PP_1907 – Hydrolase, haloacid dehalogenase-like family, Pseudomonas putida [Q88LM3]

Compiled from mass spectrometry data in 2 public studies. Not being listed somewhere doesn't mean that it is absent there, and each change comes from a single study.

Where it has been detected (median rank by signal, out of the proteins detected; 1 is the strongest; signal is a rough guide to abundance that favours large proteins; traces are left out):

- cultured cells; #1800 of 2600 (1 study)

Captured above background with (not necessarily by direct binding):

- PQQ2 probe vs native PQQ, in Pseudomonas putida KT2440 cells labeled in situ and enriched on streptavidin: quantified only in PQQ2 probe (n=4)
- PQQ4 probe vs native PQQ, in Pseudomonas putida KT2440 cells labeled in situ and enriched on streptavidin: quantified only in PQQ4 probe (n=4)